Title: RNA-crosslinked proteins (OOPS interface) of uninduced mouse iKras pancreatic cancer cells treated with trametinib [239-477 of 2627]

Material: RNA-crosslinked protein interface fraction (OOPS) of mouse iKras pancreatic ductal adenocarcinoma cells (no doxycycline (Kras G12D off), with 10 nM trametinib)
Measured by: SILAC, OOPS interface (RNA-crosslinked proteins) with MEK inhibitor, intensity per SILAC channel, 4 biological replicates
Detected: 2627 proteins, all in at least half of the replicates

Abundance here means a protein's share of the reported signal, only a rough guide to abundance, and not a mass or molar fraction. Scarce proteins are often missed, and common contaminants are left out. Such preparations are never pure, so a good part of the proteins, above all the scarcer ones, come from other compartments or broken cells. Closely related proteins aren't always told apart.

Gene name	Name	Amount (%)	Usual location
H4c1	Histone H4	0.068	nucleus and chromosome
Atp1b1	Sodium/potassium-transporting ATPase subunit beta-1	0.068	cell membrane and apical cell membrane
Rps11	Small ribosomal subunit protein uS17	0.068	cytoplasm and nucleus
Rbm39	RNA-binding protein 39	0.068	nucleus
Acta1/Actc1/Actg2/…	Actin, alpha skeletal muscle	0.067	cytoplasm and cytoskeleton
Luc7l2	Putative RNA-binding protein Luc7-like 2	0.067	nucleus and nucleoplasm
Eif4g1	Eukaryotic translation initiation factor 4 gamma 1	0.066	cytoplasm and nucleus
Igf2bp3	Insulin-like growth factor 2 mRNA-binding protein 3	0.066	nucleus and cytoplasm
Rps5	Small ribosomal subunit protein uS7	0.065	cytoplasm and nucleus
Nifk	MKI67 FHA domain-interacting nucleolar phosphoprotein	0.064	nucleus and nucleolus
Rpl23a	Large ribosomal subunit protein uL23	0.063	cytoplasm and nucleus
Nsun2	RNA cytosine C(5)-methyltransferase NSUN2	0.063	nucleus and nucleolus
Rpl26	Large ribosomal subunit protein uL24	0.063	cytoplasm
Pa2g4	Proliferation-associated protein 2G4	0.062	cytoplasm and nucleus
Sf1	Splicing factor 1	0.062	nucleus
Nop2	28S rRNA (cytosine-C(5))-methyltransferase	0.061	nucleus and nucleolus
Cd2ap	CD2-associated protein	0.06	cytoplasm and cytoskeleton
Cdh6	Cadherin-6	0.06	cell membrane
Purb	Transcriptional regulator protein Pur-beta	0.06	nucleus
Tpr	Nucleoprotein TPR	0.059	nucleus and nuclear pore complex
Serpinh1	Serpin H1	0.058	endoplasmic reticulum
Ktn1	Kinectin	0.058	endoplasmic reticulum
Ddx3y	ATP-dependent RNA helicase DDX3Y	0.058	cytoplasm and nucleus
Top1	DNA topoisomerase 1	0.058	nucleus and nucleolus
Anp32b	Acidic leucine-rich nuclear phosphoprotein 32 family member B	0.058	nucleus
Cgnl1	Cingulin-like protein 1	0.057	cell junction and tight junction
Alcam	CD166 antigen	0.057	cell membrane and cell projection
Utp18	U3 small nucleolar RNA-associated protein 18 homolog	0.057	nucleus and nucleolus
Ilf3	Interleukin enhancer-binding factor 3	0.056	nucleus and nucleolus
Ylpm1	YLP motif-containing protein 1	0.056	nucleus
Mrpl44	Large ribosomal subunit protein mL44	0.056	mitochondrion
Aldoa	Fructose-bisphosphate aldolase A	0.056	cytoplasm and myofibril
Pdlim7	PDZ and LIM domain protein 7	0.056	cytoplasm and cytoskeleton
Lrrc47	Leucine-rich repeat-containing protein 47	0.055	
Tagln2	Transgelin-2	0.055	
Fasn	Fatty acid synthase	0.055	cytoplasm and melanosome
Sf3a3	Splicing factor 3A subunit 3	0.055	nucleus
Ldha	L-lactate dehydrogenase A chain	0.054	cytoplasm
Itga6	Integrin alpha-6	0.053	cell membrane
Eif6	Eukaryotic translation initiation factor 6	0.053	cytoplasm and nucleus
Cpsf6	Cleavage and polyadenylation specificity factor subunit 6	0.053	nucleus and nucleoplasm
Cct2	T-complex protein 1 subunit beta	0.053	cytoplasm
Eif3g	Eukaryotic translation initiation factor 3 subunit G	0.053	cytoplasm and nucleus
Trim25	E3 ubiquitin/ISG15 ligase TRIM25	0.052	cytoplasm and stress granule
Prpf40a	Pre-mRNA-processing factor 40 homolog A	0.052	nucleus
Cstb	Cystatin-B	0.051	cytoplasm
Pebp1	Phosphatidylethanolamine-binding protein 1	0.051	cytoplasm
Eif3j2/Eif3j1	Eukaryotic translation initiation factor 3 subunit J-B	0.051	cytoplasm
Pfn1	Profilin-1	0.051	cytoplasm and cytoskeleton
Larp7	La-related protein 7	0.051	nucleus and nucleoplasm
Uap1l1	UDP-N-acetylhexosamine pyrophosphorylase-like protein 1	0.051	
Ppp1ca	Serine/threonine-protein phosphatase PP1-alpha catalytic subunit	0.05	cytoplasm and nucleus
Rps6	Small ribosomal subunit protein eS6	0.05	cytoplasm and nucleus
Slc3a2	Amino acid transporter heavy chain SLC3A2	0.05	apical cell membrane and cell membrane
Gsn	Gelsolin	0.05	cytoplasm and cytoskeleton
Ctnnb1	Catenin beta-1	0.05	cytoplasm and nucleus
Larp4	La-related protein 4	0.05	cytoplasm and stress granule
Utp14a	U3 small nucleolar RNA-associated protein 14 homolog A	0.05	nucleus and nucleolus
Igfbp7	Insulin-like growth factor-binding protein 7	0.05	secreted
Ppp2r1a	Serine/threonine-protein phosphatase 2A 65 kDa regulatory subunit A alpha isoform	0.05	cytoplasm and nucleus
Eif5b	Eukaryotic translation initiation factor 5B	0.049	cytoplasm
Ubtf	Nucleolar transcription factor 1	0.049	nucleus and nucleolus
Nop56	Nucleolar protein 56	0.049	nucleus and nucleolus
Mpp1	55 kDa erythrocyte membrane protein	0.049	cell membrane and cell projection
Ubap2	Ubiquitin-associated protein 2	0.048	nucleus and chromosome
Ugdh	UDP-glucose 6-dehydrogenase	0.048	
Gpc1	Glypican-1	0.048	cell membrane and endosome
Nedd4	E3 ubiquitin-protein ligase NEDD4	0.048	cytoplasm and nucleus
Akap8	A-kinase anchor protein 8	0.047	nucleus and nucleolus
Rpl13a	Large ribosomal subunit protein uL13	0.047	cytoplasm
Lama5	Laminin subunit alpha-5	0.047	secreted and extracellular space
Fxr1	RNA-binding protein FXR1	0.047	cytoplasm and cytoplasmic ribonucleoprotein granule
Nme2	Nucleoside diphosphate kinase B	0.047	cytoplasm and cell projection
Fbln2	Fibulin-2	0.047	secreted and extracellular space
Dstn	Destrin	0.047	
Puf60	Poly(U)-binding-splicing factor PUF60	0.047	nucleus
Tpm4	Tropomyosin alpha-4 chain	0.047	cytoplasm and cytoskeleton
Ilf2	Interleukin enhancer-binding factor 2	0.046	nucleus and nucleolus
Khdrbs1	KH domain-containing, RNA-binding, signal transduction-associated protein 1	0.046	nucleus and cytoplasm
Ywhae	14-3-3 protein epsilon	0.046	nucleus and cytoplasm
Ncam1	Neural cell adhesion molecule 1	0.046	cell membrane
Niban2	Protein Niban 2	0.046	cytoplasm and cytosol
Acin1	Apoptotic chromatin condensation inducer in the nucleus	0.046	nucleus and nucleoplasm
Scrib	Protein scribble homolog	0.045	cell membrane and cell junction
Lima1	LIM domain and actin-binding protein 1	0.045	cytoplasm and cell junction
Mprip	Myosin phosphatase Rho-interacting protein	0.045	cytoplasm and cytoskeleton
Dkc1	H/ACA ribonucleoprotein complex subunit DKC1	0.045	nucleus and nucleolus
Ran	GTP-binding nuclear protein Ran	0.044	nucleus and cytoplasm
Cnn3	Calponin-3	0.044	
Igf2bp2	Insulin-like growth factor 2 mRNA-binding protein 2	0.044	nucleus and cytoplasm
Rbm15	RNA-binding protein 15	0.044	nucleus and nucleoplasm
F6QH50		0.044	
Ganab	Neutral alpha-glucosidase AB	0.044	endoplasmic reticulum and Golgi
Atp5f1b	ATP synthase F(1) complex catalytic subunit beta, mitochondrial	0.044	mitochondrion
Sf3b1	Splicing factor 3B subunit 1	0.043	nucleus
Rpl30	Large ribosomal subunit protein eL30	0.043	cytoplasm
Ywhaq	14-3-3 protein theta	0.043	cytoplasm
Aldh2	Aldehyde dehydrogenase, mitochondrial	0.043	mitochondrion
Rsl1d1	Ribosomal L1 domain-containing protein 1	0.043	nucleus and nucleolus
Map4	Microtubule-associated protein 4	0.043	cytoplasm and cytoskeleton
Bclaf1	Bcl-2-associated transcription factor 1	0.042	cytoplasm and nucleus
Plxnb2	Plexin-B2	0.042	cell membrane
Nars1	Asparagine--tRNA ligase, cytoplasmic	0.042	cytoplasm
Heca	Hdc homolog, cell cycle regulator	0.042	
Pls3	Plastin-3	0.041	cytoplasm
Pdia4	Protein disulfide-isomerase A4	0.041	endoplasmic reticulum and melanosome
Cast	Calpastatin	0.041	
Anxa6	Annexin A6	0.041	cytoplasm and melanosome
Cdh1	Cadherin-1	0.041	cell junction and adherens junction
Glg1	Golgi apparatus protein 1	0.04	cell membrane and Golgi
Atp5f1a	ATP synthase F(1) complex subunit alpha, mitochondrial	0.04	mitochondrion and cell membrane
Gns	N-acetylglucosamine-6-sulfatase	0.04	lysosome
Mtdh	Protein LYRIC	0.039	endoplasmic reticulum and nucleus
Eif3d	Eukaryotic translation initiation factor 3 subunit D	0.039	cytoplasm
Pgam1	Phosphoglycerate mutase 1	0.039	
Lmo7	Lmo7 protein	0.039	
U2af1	Splicing factor U2AF 35 kDa subunit	0.039	nucleus
Ebna1bp2	Probable rRNA-processing protein EBP2	0.039	nucleus and nucleolus
Tsr1	Pre-rRNA-processing protein TSR1 homolog	0.039	nucleus and nucleolus
Utrn	Utrophin	0.038	
Tuba1a/Tuba3a	Tubulin alpha-1A chain	0.038	cytoplasm and cytoskeleton
Tpt1	Translationally-controlled tumor protein	0.038	cytoplasm
Txndc5	Thioredoxin domain-containing protein 5	0.038	endoplasmic reticulum
Zc3h7b	Zinc finger CCCH type containing 7B	0.038	
Fau	Ubiquitin-like FUBI-ribosomal protein eS30 fusion protein	0.037	nucleus and cytoplasm
Nherf1	Na(+)/H(+) exchange regulatory cofactor NHE-RF1	0.037	cytoplasm and apical cell membrane
Vdac2	Non-selective voltage-gated ion channel VDAC2	0.037	mitochondrion and membrane
Eif4g2	Eukaryotic translation initiation factor 4 gamma 2	0.037	
Srrt	Serrate RNA effector molecule homolog	0.037	nucleus and nucleoplasm
Eprs1	Bifunctional glutamate/proline--tRNA ligase	0.037	cytoplasm and cytosol
Ctsb	Cathepsin B	0.037	lysosome and melanosome
Ncstn	Nicastrin	0.036	membrane and cytoplasmic vesicle membrane
Eef1d	Elongation factor 1-delta	0.036	nucleus
Lgals3bp	Galectin-3-binding protein	0.036	secreted and extracellular space
Celf1	CUGBP Elav-like family member 1	0.036	nucleus and cytoplasm
Naa15	N-alpha-acetyltransferase 15, NatA auxiliary subunit	0.036	cytoplasm and nucleus
Misp	Mitotic interactor and substrate of PLK1	0.036	cell junction and focal adhesion
Fmr1	Fragile X messenger ribonucleoprotein 1	0.036	cytoplasm and cytoplasmic ribonucleoprotein granule
Tcof1	Treacle protein	0.036	nucleus and nucleolus
Lamb2	Laminin subunit beta-2	0.036	secreted and extracellular space
Cald1	Caldesmon 1	0.035	
U2surp	U2 snRNP-associated SURP motif-containing protein	0.035	nucleus
Znf326	DBIRD complex subunit ZNF326	0.035	nucleus
Bsg	Basigin	0.035	cell membrane and photoreceptor inner segment
G3bp2	Ras GTPase-activating protein-binding protein 2	0.035	cytoplasm and stress granule
Nptn	Neuroplastin	0.035	cell membrane and postsynaptic density
Rps23	Small ribosomal subunit protein uS12	0.035	cytoplasm and cytosol
Tnpo1	Transportin-1	0.035	cytoplasm and nucleus
Tial1	Nucleolysin TIAR	0.035	nucleus and cytoplasm
Atp1a1	Sodium/potassium-transporting ATPase subunit alpha-1	0.035	cell membrane and basolateral cell membrane
Snrpb/Snrpn	Small nuclear ribonucleoprotein-associated protein B	0.035	cytoplasm and cytosol
Nid1	Nidogen-1	0.034	secreted and extracellular space
Kif5b	Kinesin-1 heavy chain	0.034	cytoplasm and cytoskeleton
Numa1	Nuclear mitotic apparatus protein 1	0.034	nucleus and nucleoplasm
Gnl3	Guanine nucleotide-binding protein-like 3	0.034	nucleus and nucleolus
Dync1h1	Cytoplasmic dynein 1 heavy chain 1	0.034	cytoplasm and cytoskeleton
Cdh2	Cadherin-2	0.034	cell membrane and sarcolemma
Rbms1	RNA-binding motif, single-stranded-interacting protein 1	0.034	nucleus
Ssrp1	FACT complex subunit SSRP1	0.034	nucleus and chromosome
Srsf9	Serine/arginine-rich splicing factor 9	0.034	nucleus
RTRAF	RNA transcription, translation and transport factor protein	0.034	nucleus and cytoplasm
Aco2	Aconitate hydratase, mitochondrial	0.033	mitochondrion
Rtcb	RNA-splicing ligase RtcB homolog	0.033	nucleus and cytoplasm
Snrnp200	U5 small nuclear ribonucleoprotein 200 kDa helicase	0.033	nucleus
Gtpbp4	GTP-binding protein 4	0.033	nucleus and nucleolus
Mov10	Putative helicase MOV-10	0.033	cytoplasm and p-body
Pum2	Pumilio homolog 2	0.032	cytoplasm and cytoplasmic granule
Dhx36	ATP-dependent DNA/RNA helicase DHX36	0.032	nucleus and cytoplasm
Txn	Thioredoxin	0.032	nucleus and cytoplasm
Zyx	Zyxin	0.032	cytoplasm and cytoskeleton
Rpl35	Large ribosomal subunit protein uL29	0.032	cytoplasm
Anxa4	Annexin A4	0.032	zymogen granule membrane
Calr	Calreticulin	0.032	endoplasmic reticulum and cytoplasm
Canx	Calnexin	0.032	endoplasmic reticulum and mitochondrion
Tes	Testin	0.031	cytoplasm and cell junction
Thoc2	THO complex subunit 2	0.031	nucleus and cytoplasm
Rps26	Small ribosomal subunit protein eS26	0.031	cytoplasm and cytosol
Ldlr	Low-density lipoprotein receptor	0.031	cell membrane and membrane
Ankhd1	Ankyrin repeat and KH domain containing 1	0.031	
Snrpd1	Small nuclear ribonucleoprotein Sm D1	0.031	cytoplasm and cytosol
Cebpz	CCAAT/enhancer-binding protein zeta	0.031	nucleus
Rps28	Small ribosomal subunit protein eS28	0.031	cytoplasm and cytosol
Arhgef2	Rho guanine nucleotide exchange factor 2	0.031	cytoplasm and cytoskeleton
Rpl23	Large ribosomal subunit protein uL14	0.031	cytoplasm
Snrpd3	Small nuclear ribonucleoprotein Sm D3	0.03	cytoplasm and cytosol
Srsf11	Serine and arginine-rich splicing factor 11	0.03	
Pum1	Pumilio homolog 1	0.03	cytoplasm and p-body
Rbm28	RNA-binding protein 28	0.03	nucleus and nucleolus
Hnrnph3	Heterogeneous nuclear ribonucleoprotein H3	0.03	
Rps25	Small ribosomal subunit protein eS25	0.03	cytoplasm
Itgb4	Integrin beta-4	0.03	cell membrane and cell junction
Sqstm1	Sequestosome-1	0.03	cytoplasmic vesicle and autophagosome
Calm1	Calmodulin	0.029	
Msln	Mesothelin	0.029	cell membrane and Golgi
Grsf1	G-rich sequence factor 1	0.029	mitochondrion
Cnn2	Calponin-2	0.029	
Thbs1	Thrombospondin-1	0.029	secreted and cell surface
Mrps30	Large ribosomal subunit protein mL65	0.029	mitochondrion
Mrpl13	Large ribosomal subunit protein uL13m	0.029	mitochondrion
Pabpn1	Polyadenylate-binding protein 2	0.029	cytoplasm and nucleus
Thrap3	Thyroid hormone receptor-associated protein 3	0.029	nucleus and nucleoplasm
2200002D01Rik	RIKEN cDNA 2200002D01 gene	0.029	
Rars1	Arginine--tRNA ligase, cytoplasmic	0.029	cytoplasm and cytosol
Sf3b2	Splicing factor 3B subunit 2	0.028	nucleus
Rpl7l1	Large ribosomal subunit protein uL30-like 1	0.028	
Itgav	Integrin alpha-V	0.028	cell membrane and cell junction
Myo1c	Unconventional myosin-Ic	0.027	cytoplasm and nucleus
Tcerg1	Transcription elongation regulator 1	0.027	nucleus
Myl12a	Myosin, light chain 12A, regulatory, non-sarcomeric	0.027	
Zcchc8	Zinc finger CCHC domain-containing protein 8	0.027	nucleus and nucleoplasm
Rplp1	Large ribosomal subunit protein P1	0.027	
Prrc2b	Proline-rich coiled-coil 2B	0.027	
Sh3gl1	Endophilin-A2	0.027	cytoplasm and early endosome membrane
Api5	Apoptosis inhibitor 5	0.027	nucleus and cytoplasm
Farsb	Phenylalanine--tRNA ligase beta subunit	0.027	cytoplasm
Nhp2	H/ACA ribonucleoprotein complex subunit 2	0.027	nucleus and nucleolus
Rbfox2	RNA binding protein fox-1 homolog 2	0.027	nucleus and cytoplasm
Vnn1	Pantetheinase	0.027	cell membrane
Lsm8	U6 snRNA-associated Sm-like protein LSm8	0.027	nucleus
Rpl17	Large ribosomal subunit protein uL22	0.026	cytoplasm
Rps19	Small ribosomal subunit protein eS19	0.026	cytoplasm and nucleus
Rps16	Small ribosomal subunit protein uS9	0.026	cytoplasm and nucleus
Ddx23	Probable ATP-dependent RNA helicase DDX23	0.026	
Zfr	Zinc finger RNA-binding protein	0.026	nucleus and cytoplasm
Nufip2	FMR1-interacting protein NUFIP2	0.026	nucleus and cytoplasm
Parp1	Poly [ADP-ribose] polymerase 1	0.026	chromosome and nucleus
Grn	Progranulin	0.026	secreted and lysosome
Eif5	Eukaryotic translation initiation factor 5	0.026	cytoplasm
Pnn	Pinin	0.025	nucleus and cell junction
Ctsd	Cathepsin D	0.025	lysosome and melanosome
Tra2b	Transformer-2 protein homolog beta	0.025	nucleus
Sf3a1	Splicing factor 3A subunit 1	0.025	nucleus
Chd4	Chromodomain-helicase-DNA-binding protein 4	0.025	nucleus and cytoplasm
Vdac1	Non-selective voltage-gated ion channel VDAC1	0.025	mitochondrion and cell membrane
Actr3	Actin-related protein 3	0.025	cytoplasm and cytoskeleton
Eif2a	Eukaryotic translation initiation factor 2A	0.025	
Rbm25	RNA-binding protein 25	0.025	nucleus and cytoplasm
Gtf2f1	General transcription factor IIF subunit 1	0.025	nucleus
Nucb1	Nucleobindin-1	0.025	Golgi and cytoplasm